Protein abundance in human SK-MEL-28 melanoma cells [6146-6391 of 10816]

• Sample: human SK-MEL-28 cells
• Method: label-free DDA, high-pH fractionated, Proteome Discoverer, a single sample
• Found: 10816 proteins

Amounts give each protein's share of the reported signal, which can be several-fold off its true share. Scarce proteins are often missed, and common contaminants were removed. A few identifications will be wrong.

| gene | share (ppm) |
| --- | --- |
| UBXN8 | 8.2 |
| AGO3 | 8.2 |
| SGPP1 | 8.1 |
| MAGEA3 | 8.1 |
| HUS1 | 8.1 |
| TPRN | 8.1 |
| PLA2G15 | 8.1 |
| SCAPER | 8.1 |
| LPCAT4 | 8.1 |
| GGPS1 | 8.1 |
| PIP5K1C | 8.1 |
| SEC11C | 8.1 |
| MAP1LC3B | 8.1 |
| ORAI1 | 8.1 |
| POMP | 8.1 |
| FRMD5 | 8.1 |
| TSC22D2 | 8.1 |
| TRIM41 | 8.1 |
| TYSND1 | 8.1 |
| HTRA2 | 8.1 |
| GDE1 | 8.1 |
| ZBTB24 | 8.1 |
| CDC6 | 8.1 |
| CMC1 | 8.1 |
| HES1 | 8.1 |
| CHDH | 8.1 |
| HGFAC | 8.1 |
| PSTPIP2 | 8.1 |
| TUSC3 | 8.1 |
| GEN1 | 8.1 |
| MICU1 | 8.1 |
| SIPA1L2 | 8 |
| AP4E1 | 8 |
| B3GLCT | 8 |
| MRPL42 | 8 |
| ALG9 | 8 |
| CDC7 | 8 |
| SHOC2 | 8 |
| BMI1 | 8 |
| LRRC8E | 8 |
| CDCA5 | 8 |
| BLZF1 | 8 |
| HSPA1L | 8 |
| GNPDA2 | 8 |
| PHF19 | 8 |
| METTL15 | 8 |
| MT-CO3 | 8 |
| ALG3 | 8 |
| SIVA1 | 7.9 |
| JAK2 | 7.9 |
| ATP5MF | 7.9 |
| R3HDM1 | 7.9 |
| ASB9 | 7.9 |
| MTFP1 | 7.9 |
| BLOC1S4 | 7.9 |
| L3MBTL3 | 7.9 |
| SNX15 | 7.9 |
| C1orf21 | 7.9 |
| CDC42EP4 | 7.9 |
| ZNF771 | 7.9 |
| RAC3 | 7.9 |
| TTPAL | 7.9 |
| S1PR3 | 7.9 |
| USP53 | 7.9 |
| PEX13 | 7.9 |
| CEBPZOS | 7.9 |
| EXPH5 | 7.9 |
| DOCK4 | 7.9 |
| TYR | 7.9 |
| CHST7 | 7.9 |
| FITM2 | 7.8 |
| B4GALT1 | 7.8 |
| ARL15 | 7.8 |
| SELENBP1 | 7.8 |
| MIGA1 | 7.8 |
| ZFAND2B | 7.8 |
| NFYC | 7.8 |
| MYADM | 7.8 |
| FCSK | 7.8 |
| DCUN1D3 | 7.8 |
| CRYBG2 | 7.8 |
| CHD9 | 7.8 |
| FAAP100 | 7.8 |
| SSNA1 | 7.8 |
| STK11 | 7.8 |
| TMBIM6 | 7.8 |
| FHIT | 7.8 |
| VPS13B | 7.8 |
| KLHL11 | 7.8 |
| ADCY3 | 7.8 |
| CCDC59 | 7.8 |
| FAM83D | 7.8 |
| IFT122 | 7.8 |
| RAB4A | 7.8 |
| DOCK6 | 7.8 |
| DGLUCY | 7.8 |
| HIKESHI | 7.8 |
| SMUG1 | 7.8 |
| TMEM70 | 7.7 |
| PISD | 7.7 |
| SMIM13 | 7.7 |
| FABP1 | 7.7 |
| KCTD18 | 7.7 |
| ATP11B | 7.7 |
| INO80C | 7.7 |
| IMPA2 | 7.7 |
| HOMER3 | 7.7 |
| EMB | 7.7 |
| PNPLA4 | 7.7 |
| GTPBP2 | 7.7 |
| SLC30A6 | 7.7 |
| ZDHHC6 | 7.7 |
| ZFYVE21 | 7.7 |
| CACHD1 | 7.7 |
| FKRP | 7.7 |
| C2orf69 | 7.7 |
| CTIF | 7.7 |
| C1orf50 | 7.7 |
| PLPP3 | 7.7 |
| BACE2 | 7.7 |
| PLPP6 | 7.7 |
| LAD1 | 7.6 |
| GMNN | 7.6 |
| GORASP1 | 7.6 |
| AP1M2 | 7.6 |
| ACD | 7.6 |
| MEA1 | 7.6 |
| ACTMAP | 7.6 |
| MTERF1 | 7.6 |
| POLR2J | 7.6 |
| MED30 | 7.6 |
| NIPAL3 | 7.6 |
| CUEDC2 | 7.6 |
| DENND4A | 7.6 |
| B4GALNT3 | 7.6 |
| NET1 | 7.6 |
| GATC | 7.6 |
| COMMD7 | 7.6 |
| RBPMS | 7.6 |
| SAPCD2 | 7.6 |
| SLC35F5 | 7.6 |
| ASDURF | 7.6 |
| ZNF768 | 7.5 |
| DMD | 7.5 |
| RBM7 | 7.5 |
| FEM1B | 7.5 |
| ARFRP1 | 7.5 |
| PDE4D | 7.5 |
| MICA | 7.5 |
| AXIN1 | 7.5 |
| SIRT6 | 7.5 |
| NRAS | 7.5 |
| POT1 | 7.5 |
| CABLES1 | 7.5 |
| FAM111B | 7.5 |
| DENND5A | 7.5 |
| SLC6A8 | 7.5 |
| TPST2 | 7.5 |
| SLC17A5 | 7.5 |
| ECSIT | 7.5 |
| EAF1 | 7.5 |
| UGCG | 7.5 |
| AVEN | 7.5 |
| PHF12 | 7.5 |
| PLCD3 | 7.5 |
| GARRE1 | 7.5 |
| SFXN2 | 7.4 |
| RHBDD3 | 7.4 |
| ARHGAP25 | 7.4 |
| DDB2 | 7.4 |
| P3H4 | 7.4 |
| ZCCHC7 | 7.4 |
| MBD4 | 7.4 |
| SNX11 | 7.4 |
| VPS9D1 | 7.4 |
| RAB17 | 7.4 |
| MRPS21 | 7.4 |
| FLRT2 | 7.4 |
| NANP | 7.4 |
| VKORC1L1 | 7.4 |
| HPS1 | 7.4 |
| NARF | 7.4 |
| NDUFB2 | 7.4 |
| B4GALT6 | 7.4 |
| DXO | 7.3 |
| SARDH | 7.3 |
| ALG10 | 7.3 |
| WWP2 | 7.3 |
| RP9 | 7.3 |
| NOMO1 | 7.3 |
| AAMDC | 7.3 |
| CTTNBP2 | 7.3 |
| NDN | 7.3 |
| ANKRD39 | 7.3 |
| CD200 | 7.3 |
| TBC1D22B | 7.3 |
| COL12A1 | 7.3 |
| CD99L2 | 7.3 |
| PMP2 | 7.3 |
| TUSC1 | 7.3 |
| DNAJB9 | 7.2 |
| YPEL5 | 7.2 |
| MAST3 | 7.2 |
| ARRB2 | 7.2 |
| ALDH5A1 | 7.2 |
| PODXL2 | 7.2 |
| PAAT | 7.2 |
| PCBP4 | 7.2 |
| SERPINB9 | 7.2 |
| STARD3 | 7.2 |
| BAZ2B | 7.2 |
| TNFAIP8 | 7.2 |
| FAM76A | 7.2 |
| RILPL1 | 7.2 |
| CLASRP | 7.2 |
| SERGEF | 7.2 |
| NAP1L5 | 7.2 |
| SHROOM3 | 7.2 |
| UBE3B | 7.2 |
| SDHAF3 | 7.2 |
| TBX2 | 7.2 |
| WEE1 | 7.2 |
| TCEA3 | 7.2 |
| FOXP1 | 7.2 |
| AP1AR | 7.2 |
| TRIT1 | 7.2 |
| PRXL2B | 7.1 |
| CHN2 | 7.1 |
| EPS8L1 | 7.1 |
| SERINC5 | 7.1 |
| AMPH | 7.1 |
| DCP2 | 7.1 |
| TARBP1 | 7.1 |
| TFAP2A | 7.1 |
| FAM50B | 7.1 |
| ATP9A | 7.1 |
| PTTG1 | 7.1 |
| PELI1 | 7.1 |
| GTF2E1 | 7.1 |
| ZKSCAN8 | 7.1 |
| MLIP | 7.1 |
| LRIF1 | 7 |
| TANK | 7 |
| ZBTB48 | 7 |
| ZHX3 | 7 |
| KNSTRN | 7 |